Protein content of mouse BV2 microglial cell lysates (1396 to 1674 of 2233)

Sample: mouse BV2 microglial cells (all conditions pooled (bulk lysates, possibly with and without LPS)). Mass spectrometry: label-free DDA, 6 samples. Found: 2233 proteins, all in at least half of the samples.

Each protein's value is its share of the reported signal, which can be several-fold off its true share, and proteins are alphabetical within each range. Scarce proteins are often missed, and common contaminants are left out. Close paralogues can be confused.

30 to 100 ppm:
* Abhd12
* Abr
* Acads
* Acox3
* Adprh
* Afg3l2
* Aim2
* Aip
* Ak3
* Ak4
* Aldh18a1
* Ap1s1/Ap1s3/Ap1s2
* Ap2m1
* Ap3d1
* Ap3s1
* Apbb1ip
* Apobr
* Arfgap1
* Arfgap2
* Arhgef7
* Arrb2
* Arsb
* Asl
* Atg7
* Atl3
* Atxn2l
* Bag2
* Bop1
* Brcc3
* Brk1
* Brox
* Carm1
* Casp1
* Casp6
* Cast
* Ccdc22
* Ccdc93
* Cdc5l
* Cdk4
* Chchd5
* Chmp3
* Chmp5
* Ciao2b
* Clns1a
* Cnbp
* Cnpy3
* Commd2
* Commd5
* Cox6a1
* Crlf3
* Ctss
* Cul1
* Cyfip1
* Dad1
* Dctn1
* Dctn3
* Dcxr
* Ddx3y
* Ddx42
* Dennd10
* Dglucy
* Dhdh
* Diaph1
* Dis3
* Dnajc13
* Ecpas
* Edc4
* Eea1
* Eif2b1
* Eif4a2
* Eipr1
* Elp1
* Elp2
* Emc8
* Eml4
* Eno3
* Epb41l1
* Ergic1
* Ezr
* Fam162a
* Fcgr2
* Fip1l1
* Fkbp8
* Fmnl1
* Fxr1
* Gaa
* Gatd1
* Gatm
* Gfus
* Gga1
* Glb1
* Glg1
* Gmip
* Gmppb
* Gnl1
* Gnl3
* Gnpnat1
* Gps1
* Grn
* Grwd1
* Gsdmd
* Gusb
* Hacd3
* Hagh
* Hat1
* Hgs
* Hibch
* Htra2
* Hypk
* Iah1
* Igbp1
* Ik
* Impdh1
* Inpp5d
* Ipo4
* Isg15
* Itgax
* Klc1
* Ktn1
* Lima1
* Luc7l3
* Lyar
* Macf1
* Map1s
* Map2k1
* Mavs
* Me1
* Me2
* Mfge8
* Mlkl
* Mob1a/Mob1b
* Mob4
* Mogs
* Mov10
* Mpst
* Mrto4
* Msh2
* Mta2
* Mtco2
* Mtss1
* Myo1f
* Myo5a
* Naa20
* Nagk
* Ncbp2
* Nceh1
* Nckap1l
* Nckap5l
* Ndufa5
* Ndufs1
* Ndufs3
* Ndufs4
* Ndufv2
* Necap2
* Nemf
* Nit1
* Nit2
* Nob1
* Nomo1
* Nop2
* Nop56
* Nop58
* Nqo2
* Nt5c2
* Nub1
* Nup214
* Pdcl3
* Pfkm
* Pgm2
* Phf5a
* Pip4k2c
* Plxna1
* Plxnb2
* Pmpca
* Pmpcb
* Polr2e
* Ppat
* Ppp3ca/Ppp3cb
* Ppp4c
* Pqbp1
* Prkcd
* Prkra
* Prpf31
* Prpf6
* Prrc2c
* Prune1
* Pspc1
* Pter
* Ptgr2
* Ptgs1
* Ptpn1
* Ptpn23
* Pura
* Pwp1
* Pycr3
* Rab21
* Rab32
* Rab5a
* Rab8b
* Rae1
* Rangap1
* Raver1
* Rbm14
* Rbx1
* Rcn2
* Rhox5
* Rida
* Rnps1
* Rpa1
* Rpe
* Rpp30
* Rprd1b
* Sacm1l
* Sart3
* Scfd1
* Sec23a
* Sec24c
* Sec24d
* Sec63
* Serpinb9
* Sh3glb1
* Slain1
* Slc25a12
* Slc25a13
* Slc2a1
* Slc7a5
* Smarcc2
* Smc1a
* Smc4
* Snap23
* Snrpe
* Snw1
* Snx12
* Spag7
* Spag9
* Srp9
* Srpk1
* Srpra
* Srsf10
* Srsf11
* Srsf9
* Ssu72
* Stap1
* Stat1
* Stk24/Stk26
* Stk3
* Stt3b
* Stxbp5
* Supt5h
* Tcof1
* Thumpd3
* Tial1
* Timm44
* Timm50
* Tiprl
* Tm9sf3
* Tmod3
* Tnfaip2
* Tollip
* Trappc3
* Trnt1
* Tsfm
* Tsr1
* Ttll12
* U2surp
* Uba6
* Ubfd1
* Ubqln2
* Ufc1
* Uqcrb
* Uqcrq
* Usp9x
* Vps35l
* Wdr26
* Wdr5
* Wdr91
* Xrn2
* Zng1
* Zyx